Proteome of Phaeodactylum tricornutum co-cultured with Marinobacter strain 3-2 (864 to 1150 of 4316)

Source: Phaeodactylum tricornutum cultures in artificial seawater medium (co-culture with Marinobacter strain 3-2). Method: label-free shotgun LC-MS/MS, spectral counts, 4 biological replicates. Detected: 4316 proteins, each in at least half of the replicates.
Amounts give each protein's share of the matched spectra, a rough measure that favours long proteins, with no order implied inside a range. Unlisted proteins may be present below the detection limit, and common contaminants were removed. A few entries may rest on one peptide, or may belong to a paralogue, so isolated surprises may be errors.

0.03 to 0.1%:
ADK, Kinase adenylate kinase {ECO:0000313
AP2MU, Predicted protein {ECO:0000313
ARP1, Actin related protein {ECO:0000313
FABZ_1, 3R-hydroxyacyl-
GSR_1, Glutathione-disulfide reductase {ECO:0000313
H4-1B, Histone H4 {ECO:0000256
Phatr3_draftJ561.p1, Methionine aminopeptidase 1 {ECO:0000256
Phatr3_draftJ611.p1, Predicted protein {ECO:0000313
Phatr3_EG01475.p1
Phatr3_EG01536.p1
Phatr3_EG02394.p1, Predicted protein {ECO:0000313
Phatr3_EG02431.p1, Predicted protein {ECO:0000313
Phatr3_EG02526.p1, Endo-1,3-beta-glucosidase {ECO:0000313
Phatr3_J10774.p1, Predicted protein {ECO:0000313
Phatr3_J12713.p1, Predicted protein {ECO:0000313
Phatr3_J14260.p1, Predicted protein {ECO:0000313
Phatr3_J1494.p1
Phatr3_J15852.p1, Predicted protein {ECO:0000313
Phatr3_J19690.p1, Peptidyl-prolyl cis-trans isomerase {ECO:0000256
Phatr3_J22388.p1, Peroxiredoxin {ECO:0000313
Phatr3_J22418.p1, Catalase {ECO:0000256
Phatr3_J22666.p1, Predicted protein {ECO:0000313
Phatr3_J23691.p1, Predicted protein {ECO:0000313
Phatr3_J24019.p1
Phatr3_J24186.p1, Predicted protein {ECO:0000313
Phatr3_J25000.p1, Predicted protein {ECO:0000313
Phatr3_J25379.p1, Pyrroline-5-carboxylate reductase {ECO:0000256
Phatr3_J30246.p1, Predicted protein {ECO:0000313
Phatr3_J32916.p1, Predicted protein {ECO:0000313
Phatr3_J34853.p1, Predicted protein {ECO:0000313
Phatr3_J39304.p1, Predicted protein {ECO:0000313
Phatr3_J39529.p1
Phatr3_J42255.p1, Predicted protein {ECO:0000313
Phatr3_J42858.p1, Predicted protein {ECO:0000313
Phatr3_J43060.p1, Predicted protein {ECO:0000313
Phatr3_J43162.p1, Predicted protein {ECO:0000313
Phatr3_J43352.p1, Predicted protein {ECO:0000313
Phatr3_J43581.p1, Predicted protein {ECO:0000313
Phatr3_J4550.p1, Predicted protein {ECO:0000313
Phatr3_J45717.p1, Predicted protein {ECO:0000313
Phatr3_J46282.p1, Predicted protein {ECO:0000313
Phatr3_J46522.p1, Predicted protein {ECO:0000313
Phatr3_J46735.p1, Predicted protein {ECO:0000313
Phatr3_J47006.p1, Predicted protein {ECO:0000313
Phatr3_J48010.p1, Predicted protein {ECO:0000313
Phatr3_J48661.p1, Predicted protein {ECO:0000313
Phatr3_J48751.p1, Predicted protein {ECO:0000313
Phatr3_J49815.p1, Predicted protein {ECO:0000313
Phatr3_J50464.p1, Predicted protein {ECO:0000313
Phatr3_J50885.p1
Phatr3_J50961.p1, Predicted protein {ECO:0000313
Phatr3_J51092.p1, Glutamine synthetase {ECO:0000256
Phatr3_J51245.p1
Phatr3_J5851.p1, Predicted protein {ECO:0000313
Phatr3_J7173.p1, 6,7-dimethyl-8-ribityllumazine synthase {ECO:0000256
Phatr3_J843.p1, Predicted protein {ECO:0000313
Phatr3_J9653.p1, Predicted protein {ECO:0000313
Phatr3_J9654.p1, Histidinol dehydrogenase {ECO:0000256
rpl5, Large ribosomal subunit protein uL5c
SEC7D, Predicted protein {ECO:0000313
VDE, Violaxanthin deepoxidase {ECO:0000313

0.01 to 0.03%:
2785631234, Ga0264245_2507 aldehyde dehydrogenase from Marinobacter sp.
2785632620, Ga0264245_3893 glutamine synthetase from Marinobacter sp.
AP4BETA, Predicted protein {ECO:0000313
CACYBP, Calcyclin-binding protein {ECO:0000313
CCL1, Coumaryl-coa ligase {ECO:0000313
CSN6, COP9 SigNalosome subunit 6 {ECO:0000313
DXR, 1-deoxy-d-xylulose-5-phosphate reductoisomerase {ECO:0000313
FBP, Fructose-1,6-bisphosphatase {ECO:0000313
H1, Histone linker H1 {ECO:0000313
HEME, Uroporphyrinogen decarboxylase {ECO:0000313
HLIP2, High light induced protein 2 {ECO:0000313
HRAD23
IDS, Hydroxymethylbutenyl diphosphate reductase {ECO:0000313
NDK3, Nucleoside diphosphate kinase {ECO:0000256
NURF-55, Chromatin assembly factor subunit c {ECO:0000313
PAS, Putative uncharacterized protein PAS {ECO:0000313
petB, Cytochrome b6 from Phaeodactylum tricornutum
Phatr3_draftJ1316.p1, Predicted protein {ECO:0000313
Phatr3_draftJ1572.p1, Predicted protein {ECO:0000313
Phatr3_draftJ1820.p1, Alcohol dehydrogenase {ECO:0000313
Phatr3_EG00065.p1
Phatr3_EG00274.p1
Phatr3_EG00353.p1
Phatr3_EG00511.p1
Phatr3_EG00743.p1
Phatr3_EG01086.p1
Phatr3_EG01139.p1
Phatr3_EG02026.p1, Proteasome subunit alpha type {ECO:0000256
Phatr3_EG02192.p1
Phatr3_EG02219.p1, Predicted protein {ECO:0000313
Phatr3_EG02244.p1, Predicted protein {ECO:0000313
Phatr3_EG02282.p1, Predicted protein {ECO:0000313
Phatr3_EG02316.p1, Predicted protein {ECO:0000313
Phatr3_EG02368.p1, Predicted protein {ECO:0000313
Phatr3_EG02372.p1, Predicted protein {ECO:0000313
Phatr3_EG02490.p1, Predicted protein {ECO:0000313
Phatr3_EG02513.p1, Predicted protein {ECO:0000313
Phatr3_EG02519.p1, Predicted protein {ECO:0000313
Phatr3_EG02522.p1
Phatr3_EG02523.p1, Predicted protein {ECO:0000313
Phatr3_EG02565.p1, Predicted protein {ECO:0000313
Phatr3_J10617.p1, Predicted protein {ECO:0000313
Phatr3_J10747.p1, Predicted protein {ECO:0000313
Phatr3_J10769.p1, Predicted protein {ECO:0000313
Phatr3_J11151.p1, Predicted protein {ECO:0000313
Phatr3_J11217.p1
Phatr3_J11281.p1, Predicted protein {ECO:0000313
Phatr3_J11305.p1, Predicted protein {ECO:0000313
Phatr3_J12155.p1, Predicted protein {ECO:0000313
Phatr3_J12280.p1, Predicted protein {ECO:0000313
Phatr3_J12346.p1
Phatr3_J12354.p1, Predicted protein {ECO:0000313
Phatr3_J12366.p1, Predicted protein {ECO:0000313
Phatr3_J12587.p1, Predicted protein {ECO:0000313
Phatr3_J12984.p1, Predicted protein {ECO:0000313
Phatr3_J13057.p1
Phatr3_J13240.p1, Predicted protein {ECO:0000313
Phatr3_J13320.p1, Predicted protein {ECO:0000313
Phatr3_J13331.p1, Predicted protein {ECO:0000313
Phatr3_J1341.p1, Predicted protein {ECO:0000313
Phatr3_J14457.p1
Phatr3_J1484.p1
Phatr3_J15286.p1, Predicted protein {ECO:0000313
Phatr3_J15479.p1, Predicted protein {ECO:0000313
Phatr3_J15632.p1, Predicted protein {ECO:0000313
Phatr3_J15641.p1, Predicted protein {ECO:0000313
Phatr3_J15968.p1
Phatr3_J16471.p1, Predicted protein {ECO:0000313
Phatr3_J16540.p1, Predicted protein {ECO:0000313
Phatr3_J16603.p1, Predicted protein {ECO:0000313
Phatr3_J16840.p1, Predicted protein {ECO:0000313
Phatr3_J16963.p1, Glutaminyl-trna synthetase {ECO:0000313
Phatr3_J17408.p1, Predicted protein {ECO:0000313
Phatr3_J17772.p1, Predicted protein {ECO:0000313
Phatr3_J17860.p1, Predicted protein {ECO:0000313
Phatr3_J18008.p1
Phatr3_J18335.p1, Predicted protein {ECO:0000313
Phatr3_J18585.p1, Predicted protein {ECO:0000313
Phatr3_J19152.p1, Predicted protein {ECO:0000313
Phatr3_J19341.p1, Predicted protein {ECO:0000313
Phatr3_J19518.p1, Predicted protein {ECO:0000313
Phatr3_J19568.p1, Predicted protein {ECO:0000313
Phatr3_J20608.p1, Predicted protein {ECO:0000313
Phatr3_J21323.p1, Predicted protein {ECO:0000313
Phatr3_J21897.p1, G protein beta subunit {ECO:0000313
Phatr3_J22896.p1, ATPase ASNA1 homolog {ECO:0000256
Phatr3_J22919.p1, Predicted protein {ECO:0000313
Phatr3_J23324.p1, Predicted protein {ECO:0000313
Phatr3_J23639.p1, Precursor of phosphorylase udp-glucose diphosphorylase {ECO:0000313
Phatr3_J23687.p1, Predicted protein {ECO:0000313
Phatr3_J23811.p1, Predicted protein {ECO:0000313
Phatr3_J23908.p1, Predicted protein {ECO:0000313
Phatr3_J25331.p1, Predicted protein {ECO:0000313
Phatr3_J25360.p1, Short-chain dehydrogenase/reductase acting with NAD or NADP as acceptor {ECO:0000313
Phatr3_J25433.p1, Predicted protein {ECO:0000313
Phatr3_J26299.p1, Predicted protein {ECO:0000313
Phatr3_J27385.p1, Predicted protein {ECO:0000313
Phatr3_J27877.p1, Predicted protein {ECO:0000313
Phatr3_J2808.p1, Predicted protein {ECO:0000313
Phatr3_J28219.p1, Predicted protein {ECO:0000313
Phatr3_J28979.p1, Predicted protein {ECO:0000313
Phatr3_J29423.p1
Phatr3_J29660.p1, Predicted protein {ECO:0000313
Phatr3_J29885.p1, Predicted protein {ECO:0000313
Phatr3_J30315.p1, Predicted protein {ECO:0000313
Phatr3_J30471.p1, Methylenetetrahydrofolate reductase {ECO:0000256
Phatr3_J30486.p1, Predicted protein {ECO:0000313
Phatr3_J30670.p1, 40S ribosomal protein S21 {ECO:0000256
Phatr3_J31133.p1, Predicted protein {ECO:0000313
Phatr3_J31619.p1, Predicted protein {ECO:0000313
Phatr3_J31768.p1, Elongation factor Ts, mitochondrial {ECO:0000256
Phatr3_J32311.p1, Predicted protein {ECO:0000313
Phatr3_J34061.p1, Predicted protein {ECO:0000313
Phatr3_J34093.p1, Predicted protein {ECO:0000313
Phatr3_J34096.p1, Predicted protein {ECO:0000313
Phatr3_J34392.p1, Predicted protein {ECO:0000313
Phatr3_J34564.p1, Predicted protein {ECO:0000313
Phatr3_J35057.p1, Predicted protein {ECO:0000313
Phatr3_J35065.p1
Phatr3_J35252.p1, F-actin capping protein {ECO:0000313
Phatr3_J35262.p1, Predicted protein {ECO:0000313
Phatr3_J35590.p1, Predicted protein {ECO:0000313
Phatr3_J36013.p1, Predicted protein {ECO:0000313
Phatr3_J36600.p1, Predicted protein {ECO:0000313
Phatr3_J37171.p1, Predicted protein {ECO:0000313
Phatr3_J37572.p1, Predicted protein {ECO:0000313
Phatr3_J38509.p1, Arginase {ECO:0000256
Phatr3_J38891.p1, Predicted protein {ECO:0000313
Phatr3_J39961.p1, Predicted protein {ECO:0000313
Phatr3_J41601.p1, Predicted protein {ECO:0000313
Phatr3_J41701.p1, Predicted protein {ECO:0000313
Phatr3_J42361.p1, Predicted protein {ECO:0000313
Phatr3_J42505.p1, Predicted protein {ECO:0000313
Phatr3_J42776.p1, Predicted protein {ECO:0000313
Phatr3_J42835.p1, Predicted protein {ECO:0000313
Phatr3_J42911.p1, Predicted protein {ECO:0000313
Phatr3_J43061.p1, Predicted protein {ECO:0000313
Phatr3_J43097.p1, Predicted protein {ECO:0000313
Phatr3_J43133.p1, Predicted protein {ECO:0000313
Phatr3_J43429.p1, Chorismate synthase {ECO:0000256
Phatr3_J43658.p1
Phatr3_J43831.p1, Predicted protein {ECO:0000313
Phatr3_J43900.p1, Predicted protein {ECO:0000313
Phatr3_J43950.p1, Predicted protein {ECO:0000313
Phatr3_J44335.p1, Predicted protein {ECO:0000313
Phatr3_J44357.p1, Predicted protein {ECO:0000313
Phatr3_J44420.p1, Predicted protein {ECO:0000313
Phatr3_J44459.p1, Predicted protein {ECO:0000313
Phatr3_J44630.p1, Predicted protein {ECO:0000313
Phatr3_J44804.p1, Predicted protein {ECO:0000313
Phatr3_J45053.p1, Predicted protein {ECO:0000313
Phatr3_J45057.p1, Predicted protein {ECO:0000313
Phatr3_J45277.p1, Predicted protein {ECO:0000313
Phatr3_J45335.p1, Predicted protein {ECO:0000313
Phatr3_J45522.p1, Predicted protein {ECO:0000313
Phatr3_J45582.p1, Predicted protein {ECO:0000313
Phatr3_J45773.p1, ATP-dependent Clp protease proteolytic subunit {ECO:0000256
Phatr3_J45792.p1, Predicted protein {ECO:0000313
Phatr3_J46347.p1, Predicted protein {ECO:0000313
Phatr3_J46395.p1, Predicted protein {ECO:0000313
Phatr3_J46448.p1, Predicted protein {ECO:0000313
Phatr3_J46626.p1, Predicted protein {ECO:0000313
Phatr3_J46758.p1, Predicted protein {ECO:0000313
Phatr3_J46834.p1, Predicted protein {ECO:0000313
Phatr3_J46881.p1, Predicted protein {ECO:0000313
Phatr3_J47306.p1, Predicted protein {ECO:0000313
Phatr3_J47590.p1, Predicted protein {ECO:0000313
Phatr3_J48151.p1, Metacaspase {ECO:0000313
Phatr3_J48186.p1, Predicted protein {ECO:0000313
Phatr3_J48211.p1, Predicted protein {ECO:0000313
Phatr3_J48315.p1, Predicted protein {ECO:0000313
Phatr3_J48476.p1, Predicted protein {ECO:0000313
Phatr3_J48507.p1, Predicted protein {ECO:0000313
Phatr3_J48533.p1, Predicted protein {ECO:0000313
Phatr3_J48686.p1, Predicted protein {ECO:0000313
Phatr3_J48791.p1, Predicted protein {ECO:0000313
Phatr3_J48885.p1, Predicted protein {ECO:0000313
Phatr3_J48901.p1, Predicted protein {ECO:0000313
Phatr3_J48921.p1, Predicted protein {ECO:0000313
Phatr3_J49153.p1, Predicted protein {ECO:0000313
Phatr3_J49248.p1, Predicted protein {ECO:0000313
Phatr3_J49313.p1, Predicted protein {ECO:0000313
Phatr3_J49389.p1, Predicted protein {ECO:0000313
Phatr3_J49522.p1, 5-hydroxyisourate hydrolase {ECO:0000256
Phatr3_J49604.p1, Predicted protein {ECO:0000313
Phatr3_J49791.p1, Predicted protein {ECO:0000313
Phatr3_J49850.p1, Predicted protein {ECO:0000313
Phatr3_J49866.p1, Predicted protein {ECO:0000313
Phatr3_J49881.p1, Predicted protein {ECO:0000313
Phatr3_J49943.p1, Predicted protein {ECO:0000313
Phatr3_J50034.p1, CTP synthase {ECO:0000256
Phatr3_J50047.p1, Predicted protein {ECO:0000313
Phatr3_J50051.p1, Predicted protein {ECO:0000313
Phatr3_J50437.p1, Predicted protein {ECO:0000313
Phatr3_J50499.p1, Predicted protein {ECO:0000313
Phatr3_J50516.p1, Predicted protein {ECO:0000313
Phatr3_J50520.p1, Predicted protein {ECO:0000313
Phatr3_J50570.p1, Predicted protein {ECO:0000313
Phatr3_J51120.p1, Predicted protein {ECO:0000313
Phatr3_J51291.p1, Predicted protein {ECO:0000313
Phatr3_J5145.p1, Predicted protein {ECO:0000313
Phatr3_J51691.p1, Proteasome subunit beta type {ECO:0000256
Phatr3_J52368.p1
Phatr3_J54026.p1, Predicted protein {ECO:0000313
Phatr3_J54092.p1, Chromatin remodeling-related protein {ECO:0000313
Phatr3_J54476.p1, Formidase {ECO:0000313
Phatr3_J54493.p1, Udp-n-acetylglucosamine diphosphorylase {ECO:0000313
Phatr3_J7893.p1, 30S ribosomal protein S15 {ECO:0000256
Phatr3_J8741.p1, Predicted protein {ECO:0000313
Phatr3_J8940.p1, Peptidyl-prolyl cis-trans isomerase {ECO:0000256
Phatr3_J9697.p1, Predicted protein {ECO:0000313
RAB6, Predicted protein {ECO:0000313
RABX1, Predicted protein {ECO:0000313
RABX2, Predicted protein {ECO:0000313
RBCMT, Ribulose-1,5-bisphosphate carboxylase/oxygenase small subunit N-methyltransferase I {ECO:0000313
rpl20, Large ribosomal subunit protein bL20c from Phaeodactylum tricornutum
RPN11, Regulatory proteasome non-atpase subunit 11 {ECO:0000313
RPN2, Regulatory proteasome non-atpase subunit 2 {ECO:0000313
RPN3, Regulatory proteasome non-atpase subunit 3 {ECO:0000313
rps5, Small ribosomal subunit protein uS5c from Phaeodactylum tricornutum
SEC61ALPHA, Transport protein Sec61 alpha subunit {ECO:0000313
SYBF, Predicted protein {ECO:0000313
TPS1, Bifunctional trehalose-6-phosphate synthase {ECO:0000313
TPS2, Bifunctional trehalose-6-phosphate synthase {ECO:0000313
TRX-O, Thioredoxin {ECO:0000256
VTE1, Tocopherol cyclase {ECO:0000313